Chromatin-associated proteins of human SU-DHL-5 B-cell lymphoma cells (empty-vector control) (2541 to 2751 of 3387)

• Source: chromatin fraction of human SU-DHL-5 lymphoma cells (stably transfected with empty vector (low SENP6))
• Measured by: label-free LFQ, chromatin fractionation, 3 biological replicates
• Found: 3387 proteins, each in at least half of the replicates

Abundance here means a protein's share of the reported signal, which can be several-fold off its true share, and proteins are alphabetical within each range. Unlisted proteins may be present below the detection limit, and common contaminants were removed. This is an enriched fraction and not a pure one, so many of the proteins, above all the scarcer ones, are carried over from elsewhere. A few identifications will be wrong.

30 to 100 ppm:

| symbol | accession | description | annotated in |
| --- | --- | --- | --- |
| AARSD1 | Q9BTE6 | Alanyl-tRNA editing protein Aarsd1 | cytoplasm |
| ACAD9 | Q9H845 | Complex I assembly factor ACAD9, mitochondrial | mitochondrion |
| ACAP2 | Q15057 | Arf-GAP with coiled-coil, ANK repeat and PH domain-containing protein 2 | cell membrane and endosome membrane |
| ACBD3 | Q9H3P7 | Golgi resident protein GCP60 | Golgi and mitochondrion |
| ACOX1 | Q15067 | Peroxisomal acyl-coenzyme A oxidase 1 | peroxisome |
| ADI1 | Q9BV57 | Acireductone dioxygenase | cytoplasm and nucleus |
| AFF4 | Q9UHB7 | AF4/FMR2 family member 4 | nucleus and chromosome |
| AGFG1 | P52594 | Arf-GAP domain and FG repeat-containing protein 1 | nucleus and cytoplasmic vesicle |
| AK6 | Q9Y3D8 | Adenylate kinase isoenzyme 6 | cytoplasm and nucleus |
| AKT2 | P31751 | RAC-beta serine/threonine-protein kinase | cytoplasm and nucleus |
| ALDH3A2 | P51648 | Aldehyde dehydrogenase family 3 member A2 | microsome membrane and endoplasmic reticulum |
| ANAPC10 | Q9UM13 | Anaphase-promoting complex subunit 10 |  |
| ANAPC2 | Q9UJX6 | Anaphase-promoting complex subunit 2 |  |
| APIP | Q96GX9 | Methylthioribulose-1-phosphate dehydratase | cytoplasm |
| APTX | Q7Z2E3 | Aprataxin | nucleus and nucleoplasm |
| ARHGEF7 | Q14155 | Rho guanine nucleotide exchange factor 7 | cell junction and focal adhesion |
| ARID3B | Q8IVW6 | AT-rich interactive domain-containing protein 3B | nucleus |
| ARL14EP | Q8N8R7 | ARL14 effector protein | cytoplasm |
| ARNT | P27540 | Aryl hydrocarbon receptor nuclear translocator | nucleus |
| ATF7 | P17544 | Cyclic AMP-dependent transcription factor ATF-7 | nucleus and nucleoplasm |
| ATG4B | Q9Y4P1 | Cysteine protease ATG4B | cytoplasm and cytosol |
| ATP1B3 | P54709 | Sodium/potassium-transporting ATPase subunit beta-3 | apical cell membrane and basolateral cell membrane |
| ATP5MF | P56134 | ATP synthase F(0) complex subunit f, mitochondrial | mitochondrion |
| ATP6V1G1/ATP6V1G2 | O75348 | V-type proton ATPase subunit G 1 | apical cell membrane |
| ATR | Q13535 | Serine/threonine-protein kinase ATR | nucleus and chromosome |
| B2M | P61769 | Beta-2-microglobulin | secreted and cell surface |
| BID | P55957 | BH3-interacting domain death agonist | cytoplasm and mitochondrion |
| BLNK | Q8WV28 | B-cell linker protein | cytoplasm and cell membrane |
| BMI1 | P35226 | Polycomb complex protein BMI-1 | nucleus and cytoplasm |
| BNIP1 | Q12981 | Vesicle transport protein SEC20 | endoplasmic reticulum and mitochondrion |
| BSG | P35613 | Basigin | melanosome and cell membrane |
| C1orf174 | Q8IYL3 | UPF0688 protein C1orf174 | nucleus |
| C8orf33 | Q9H7E9 | UPF0488 protein C8orf33 |  |
| CBLL1 | Q75N03 | E3 ubiquitin-protein ligase Hakai | nucleus and nucleoplasm |
| CCDC59 | Q9P031 | Thyroid transcription factor 1-associated protein 26 | nucleus |
| CCNL2 | Q96S94 | Cyclin-L2 | nucleus and nucleoplasm |
| CD22 | P20273 | B-cell receptor CD22 | cell membrane |
| CDCA5 | Q96FF9 | Sororin | nucleus and chromosome |
| CDCA7L | Q96GN5 | Cell division cycle-associated 7-like protein | cytoplasm and nucleus |
| CDK4 | P11802 | Cyclin-dependent kinase 4 | cytoplasm and nucleus |
| CDYL | Q9Y232 | Chromodomain Y-like protein | nucleus and chromosome |
| CHD1 | O14646 | Chromodomain-helicase-DNA-binding protein 1 | nucleus and cytoplasm |
| CHD8 | Q9HCK8 | Chromodomain-helicase-DNA-binding protein 8 | nucleus |
| CHEK2 | O96017 | Serine/threonine-protein kinase Chk2 | nucleus and pml body |
| CHID1 | Q9BWS9 | Chitinase domain-containing protein 1 | secreted and lysosome |
| CLNS1A | P54105 | Methylosome subunit pICln | cytoplasm and cytosol |
| CLUH | O75153 | Clustered mitochondria protein homolog | cytoplasm and cytoplasmic granule |
| CTDP1 | Q9Y5B0 | RNA polymerase II subunit A C-terminal domain phosphatase | nucleus and cytoplasm |
| CUL5 | Q93034 | Cullin-5 | nucleus |
| CYCS | P99999 | Cytochrome c | mitochondrion |
| DARS2 | Q6PI48 | Aspartate--tRNA ligase, mitochondrial | mitochondrion |
| DDA1 | Q9BW61 | DET1- and DDB1-associated protein 1 |  |
| DERA | Q9Y315 | Deoxyribose-phosphate aldolase | cytoplasm and cytoplasmic granule |
| DMXL1 | Q9Y485 | DmX-like protein 1 |  |
| DNMBP | Q6XZF7 | Dynamin-binding protein | cytoplasm and Golgi |
| DOCK7 | Q96N67 | Dedicator of cytokinesis protein 7 | cell projection and axon |
| DPP9 | Q86TI2 | Dipeptidyl peptidase 9 | cytoplasm and cytosol |
| DUS1L | Q6P1R4 | tRNA-dihydrouridine(16/17) synthase [NAD(P)(+)]-like | cytoplasm and nucleus |
| DUSP11 | O75319 | RNA/RNP complex-1-interacting phosphatase | nucleus |
| ECI2 | O75521 | Enoyl-CoA delta isomerase 2 | mitochondrion and peroxisome |
| EIF1AD | Q8N9N8 | Probable RNA-binding protein EIF1AD | nucleus |
| ELL | P55199 | RNA polymerase II elongation factor ELL | nucleus and cajal body |
| ELOVL1 | Q9BW60 | Very long chain fatty acid elongase 1 | endoplasmic reticulum |
| ELP3 | Q9H9T3 | Elongator complex protein 3 | cytoplasm and nucleus |
| ERCC2 | P18074 | General transcription and DNA repair factor IIH helicase subunit XPD | nucleus and cytoplasm |
| ERICH1 | Q86X53 | Glutamate-rich protein 1 |  |
| ESYT2 | A0FGR8 | Extended synaptotagmin-2 | cell membrane and endoplasmic reticulum |
| ETS1 | P14921 | Protein C-ets-1 | nucleus and cytoplasm |
| FAM3C | Q92520 | Protein FAM3C | secreted and cytoplasmic vesicle |
| FAM76B | Q5HYJ3 | Protein FAM76B | nucleus |
| FCRLA | Q7L513 | Fc receptor-like A | cytoplasm |
| FER | P16591 | Tyrosine-protein kinase Fer | cytoplasm and cytoskeleton |
| FKBP15 | Q5T1M5 | FK506-binding protein 15 | cytoplasm and cell projection |
| FUT8 | Q9BYC5 | Alpha-(1,6)-fucosyltransferase | Golgi |
| GABARAP/GABARAPL1 | O95166 | Gamma-aminobutyric acid receptor-associated protein | cytoplasmic vesicle and autophagosome membrane |
| GBF1 | Q92538 | Golgi-specific brefeldin A-resistance guanine nucleotide exchange factor 1 | Golgi and endoplasmic reticulum |
| GCA | P28676 | Grancalcin | cytoplasm and cytoplasmic granule membrane |
| GFM1 | Q96RP9 | Elongation factor G, mitochondrial | mitochondrion |
| GFPT1 | Q06210 | Glutamine--fructose-6-phosphate aminotransferase [isomerizing] 1 |  |
| GHITM | Q9H3K2 | Growth hormone-inducible transmembrane protein | mitochondrion |
| GNE | Q9Y223 | Bifunctional UDP-N-acetylglucosamine 2-epimerase/N-acetylmannosamine kinase | cytoplasm and cytosol |
| GNL1 | P36915 | Guanine nucleotide-binding protein-like 1 |  |
| GPC4 | O75487 | Glypican-4 | cell membrane and secreted |
| GRSF1 | Q12849 | G-rich sequence factor 1 | mitochondrion and cytoplasm |
| GSE1 | Q14687 | Genetic suppressor element 1 |  |
| GSK3B | P49841 | Glycogen synthase kinase-3 beta | cytoplasm and nucleus |
| GTF2H3 | Q13889 | General transcription factor IIH subunit 3 | nucleus |
| HDLBP | Q00341 | Vigilin | cytoplasm and nucleus |
| IDE | P14735 | Insulin-degrading enzyme | cytoplasm and cytosol |
| ISG15 | P05161 | Ubiquitin-like protein ISG15 | cytoplasm and secreted |
| ISOC1 | Q96CN7 | Isochorismatase domain-containing protein 1 |  |
| ITPA | Q9BY32 | Inosine triphosphate pyrophosphatase | cytoplasm |
| ITPKB | P27987 | Inositol-trisphosphate 3-kinase B | cytoplasm and cytoskeleton |
| ITPR3 | Q14573 | Inositol 1,4,5-trisphosphate-gated calcium channel ITPR3 | endoplasmic reticulum and cytoplasmic vesicle |
| JADE1 | Q6IE81 | Protein Jade-1 | nucleus and chromosome |
| JMJD1C | Q15652 | Probable JmjC domain-containing histone demethylation protein 2C | nucleus |
| KDM4A | O75164 | Lysine-specific demethylase 4A | nucleus |
| KYAT3 | Q6YP21 | Kynurenine--oxoglutarate transaminase 3 |  |
| LEMD2 | Q8NC56 | LEM domain-containing protein 2 | nucleus and cytoplasm |
| LIG3 | P49916 | DNA ligase 3 | mitochondrion and nucleus |
| LSM7 | Q9UK45 | U6 snRNA-associated Sm-like protein LSm7 | nucleus |
| MASTL | Q96GX5 | Serine/threonine-protein kinase greatwall | cytoplasm and cytoskeleton |
| MBD4 | O95243 | Methyl-CpG-binding domain protein 4 | nucleus |
| MCL1 | Q07820 | Induced myeloid leukemia cell differentiation protein Mcl-1 | membrane and cytoplasm |
| MED18 | Q9BUE0 | Mediator of RNA polymerase II transcription subunit 18 | nucleus |
| MED30 | Q96HR3 | Mediator of RNA polymerase II transcription subunit 30 | nucleus |
| MED31 | Q9Y3C7 | Mediator of RNA polymerase II transcription subunit 31 | nucleus |
| MLLT1 | Q03111 | Protein ENL | nucleus |
| MMS19 | Q96T76 | MMS19 nucleotide excision repair protein homolog | nucleus and cytoplasm |
| MSMO1 | Q15800 | Methylsterol monooxygenase 1 | endoplasmic reticulum |
| MTMR1 | Q13613 | Phosphatidylinositol-3-phosphate phosphatase MTMR1 | cell membrane and cytoplasm |
| MYDGF | Q969H8 | Myeloid-derived growth factor | secreted and endoplasmic reticulum |
| NCAPH2 | Q6IBW4 | Condensin-2 complex subunit H2 | nucleus and chromosome |
| NDUFS2 | O75306 | NADH dehydrogenase [ubiquinone] iron-sulfur protein 2, mitochondrial | mitochondrion |
| NIT2 | Q9NQR4 | Omega-amidase NIT2 | cytoplasm |
| NSMCE3 | Q96MG7 | Non-structural maintenance of chromosomes element 3 homolog | cytoplasm and nucleus |
| NT5C3A | Q9H0P0 | Cytosolic 5'-nucleotidase 3A | cytoplasm and endoplasmic reticulum |
| NUDT16L1 | Q9BRJ7 | Tudor-interacting repair regulator protein | nucleus |
| OCIAD1 | Q9NX40 | OCIA domain-containing protein 1 | endosome |
| OGFOD1 | Q8N543 | Prolyl 3-hydroxylase OGFOD1 | cytoplasm and nucleus |
| PALLD | Q8WX93 | Palladin | cytoplasm and cytoskeleton |
| PAXIP1 | Q6ZW49 | PAX-interacting protein 1 | nucleus and chromosome |
| PCED1B | Q96HM7 | PC-esterase domain-containing protein 1B |  |
| PDCD10 | Q9BUL8 | Programmed cell death protein 10 | cytoplasm and Golgi |
| PDK1 | Q15118 | [Pyruvate dehydrogenase (acetyl-transferring)] kinase isozyme 1, mitochondrial | mitochondrion |
| PHC3 | Q8NDX5 | Polyhomeotic-like protein 3 | nucleus |
| PIAS4 | Q8N2W9 | E3 SUMO-protein ligase PIAS4 | nucleus and pml body |
| PIH1D1 | Q9NWS0 | PIH1 domain-containing protein 1 | nucleus |
| PLPBP | O94903 | Pyridoxal phosphate homeostasis protein |  |
| PM20D2 | Q8IYS1 | Xaa-Arg dipeptidase |  |
| PMF1 | Q6P1K2 | Polyamine-modulated factor 1 | nucleus and chromosome |
| POLR3D | P05423 | DNA-directed RNA polymerase III subunit RPC4 | nucleus |
| POLR3F | Q9H1D9 | DNA-directed RNA polymerase III subunit RPC6 | nucleus |
| POLR3G | O15318 | DNA-directed RNA polymerase III subunit RPC7 | nucleus and cytoplasm |
| PPP1R2/PPP1R2B | P41236 | Protein phosphatase inhibitor 2 |  |
| PPP3CA | Q08209 | Protein phosphatase 3 catalytic subunit alpha | cytoplasm and cell membrane |
| PRDM10 | Q9NQV6 | PR domain zinc finger protein 10 | nucleus |
| PRDM2 | Q13029 | PR domain zinc finger protein 2 | nucleus |
| PRRC2A | P48634 | Protein PRRC2A | cytoplasm and nucleus |
| PSMB2 | P49721 | Proteasome subunit beta type-2 | cytoplasm and nucleus |
| QTRT1 | Q9BXR0 | Queuine tRNA-ribosyltransferase catalytic subunit 1 | cytoplasm and mitochondrion |
| RABGAP1 | Q9Y3P9 | Rab GTPase-activating protein 1 | cytoplasm and cytosol |
| RABL3 | Q5HYI8 | Rab-like protein 3 |  |
| RACGAP1 | Q9H0H5 | Rac GTPase-activating protein 1 | nucleus and cytoplasm |
| RCOR3 | Q9P2K3 | REST corepressor 3 | nucleus |
| RECQL5 | O94762 | ATP-dependent DNA helicase Q5 | nucleus and nucleoplasm |
| RER1 | O15258 | Protein RER1 | Golgi |
| RFT1 | Q96AA3 | Man(5)GlcNAc(2)-PP-dolichol translocation protein RFT1 | endoplasmic reticulum |
| RFX1 | P22670 | MHC class II regulatory factor RFX1 | nucleus |
| RFX3 | P48380 | Transcription factor RFX3 | nucleus |
| RGS13 | O14921 | Regulator of G-protein signaling 13 |  |
| RNF169 | Q8NCN4 | E3 ubiquitin-protein ligase RNF169 | chromosome and nucleus |
| RNF2 | Q99496 | E3 ubiquitin-protein ligase RING2 | nucleus and cytoplasm |
| RNF220 | Q5VTB9 | E3 ubiquitin-protein ligase RNF220 | cytoplasm and nucleus |
| RNPC3 | Q96LT9 | RNA-binding region-containing protein 3 | nucleus |
| RPAP3 | Q9H6T3 | RNA polymerase II-associated protein 3 |  |
| RPP38 | P78345 | Ribonuclease P protein subunit p38 | nucleus and nucleolus |
| RPP40 | O75818 | Ribonuclease P protein subunit p40 | nucleus and nucleolus |
| RPS6KA3/RPS6KA1 | P51812 | Ribosomal protein S6 kinase alpha-3 | nucleus and cytoplasm |
| RRAS2/RRAS | P62070 | Ras-related protein R-Ras2 | cell membrane and Golgi |
| RRBP1 | Q9P2E9 | Ribosome-binding protein 1 | endoplasmic reticulum |
| RSL24D1 | Q9UHA3 | Probable ribosome biogenesis protein RLP24 | nucleus and nucleolus |
| RSU1 | Q15404 | Ras suppressor protein 1 |  |
| RXRB | P28702 | Retinoic acid receptor RXR-beta | nucleus and cytoplasm |
| SCAF8 | Q9UPN6 | SR-related and CTD-associated factor 8 | nucleus |
| SCAMP1 | O15126 | Secretory carrier-associated membrane protein 1 | Golgi and recycling endosome membrane |
| SCRN1 | Q12765 | Secernin-1 | cytoplasm |
| SETD1A | O15047 | Histone-lysine N-methyltransferase SETD1A | nucleus and chromosome |
| SETD2 | Q9BYW2 | Histone-lysine N-methyltransferase SETD2 | nucleus and chromosome |
| SH3GLB1 | Q9Y371 | Endophilin-B1 | cytoplasm and Golgi |
| SHMT1 | P34896 | Serine hydroxymethyltransferase, cytosolic | cytoplasm |
| SHOC2 | Q9UQ13 | Leucine-rich repeat protein SHOC-2 | cytoplasm and nucleus |
| SKIC2 | Q15477 | Superkiller complex protein 2 | nucleus and cytoplasm |
| SLC4A7 | Q9Y6M7 | Sodium bicarbonate cotransporter 3 | basolateral cell membrane and apical cell membrane |
| SMAD5/SMAD1 | Q99717 | Mothers against decapentaplegic homolog 5 | cytoplasm and nucleus |
| SMAD9 | O15198 | Mothers against decapentaplegic homolog 9 | cytoplasm and nucleus |
| SMARCAL1 | Q9NZC9 | SWI/SNF-related matrix-associated actin-dependent regulator of chromatin subfamily A-like protein 1 | nucleus |
| SNX1 | Q13596 | Sorting nexin-1 | endosome membrane and Golgi |
| SORL1 | Q92673 | Sortilin-related receptor | Golgi and endosome membrane |
| SPTLC2 | O15270 | Serine palmitoyltransferase 2 | endoplasmic reticulum |
| SRBD1 | Q8N5C6 | S1 RNA-binding domain-containing protein 1 |  |
| STAP1 | Q9ULZ2 | Signal-transducing adaptor protein 1 | nucleus and cytoplasm |
| STAT2 | P52630 | Signal transducer and activator of transcription 2 | cytoplasm and nucleus |
| TAF10 | Q12962 | Transcription initiation factor TFIID subunit 10 | nucleus |
| TAF4 | O00268 | Transcription initiation factor TFIID subunit 4 | nucleus |
| TBC1D22A | Q8WUA7 | TBC1 domain family member 22A |  |
| TCAF2 | A6NFQ2 | TRPM8 channel-associated factor 2 | cell membrane |
| TM9SF4 | Q92544 | Transmembrane 9 superfamily member 4 | membrane and Golgi |
| TMEM201 | Q5SNT2 | Transmembrane protein 201 | nucleus and cytoplasm |
| TMF1 | P82094 | TATA element modulatory factor | cytoplasm and nucleus |
| TRAFD1 | O14545 | TRAF-type zinc finger domain-containing protein 1 |  |
| TRIP13 | Q15645 | Pachytene checkpoint protein 2 homolog |  |
| TTC33 | Q6PID6 | Tetratricopeptide repeat protein 33 |  |
| TUBG1/TUBG2 | P23258 | Tubulin gamma-1 chain | cytoplasm and cytoskeleton |
| UBA6 | A0AVT1 | Ubiquitin-like modifier-activating enzyme 6 |  |
| UBE2C | O00762 | Ubiquitin-conjugating enzyme E2 C |  |
| UBE2L6 | O14933 | Ubiquitin/ISG15-conjugating enzyme E2 L6 |  |
| UBE2Z | Q9H832 | Ubiquitin-conjugating enzyme E2 Z | cytoplasm and nucleus |
| UFL1 | O94874 | E3 UFM1-protein ligase 1 | endoplasmic reticulum and cytoplasm |
| UFSP2 | Q9NUQ7 | Ufm1-specific protease 2 | endoplasmic reticulum and cytoplasm |
| UPF3B | Q9BZI7 | Regulator of nonsense transcripts 3B | nucleus and cytoplasm |
| USP10 | Q14694 | Ubiquitin carboxyl-terminal hydrolase 10 | cytoplasm and nucleus |
| USP24 | Q9UPU5 | Ubiquitin carboxyl-terminal hydrolase 24 |  |
| USP28 | Q96RU2 | Ubiquitin carboxyl-terminal hydrolase 28 | nucleus and nucleoplasm |
| USP34 | Q70CQ2 | Ubiquitin carboxyl-terminal hydrolase 34 |  |
| VRK3 | Q8IV63 | Serine/threonine-protein kinase VRK3 | nucleus and cytoplasm |
| WDR77 | Q9BQA1 | Methylosome protein WDR77 | nucleus and cytoplasm |
| ZCRB1 | Q8TBF4 | Zinc finger CCHC-type and RNA-binding motif-containing protein 1 | nucleus and nucleoplasm |
| ZFX/ZFY | P17010 | Zinc finger X-chromosomal protein | nucleus |
| ZNF316 | A6NFI3 | Zinc finger protein 316 | nucleus |
| ZNF687 | Q8N1G0 | Zinc finger protein 687 | cytoplasm and nucleus |